# MRPL4 Mitochondrial ribosomal protein L4, Chlorocebus sabaeus

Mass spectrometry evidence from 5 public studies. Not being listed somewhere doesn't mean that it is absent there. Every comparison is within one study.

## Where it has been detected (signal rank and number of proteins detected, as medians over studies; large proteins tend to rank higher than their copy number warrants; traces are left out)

Vero E6 cells; #1000 of 5100 (2 studies, 460 to 1600)
Vero E6 cells (Chlorocebus sabaeus with Severe acute respiratory syndrome coronavirus 2); #1200 of 4300 (4 studies, 520 to 2300)
COS-7 cells; #2300 of 7900 (1 study)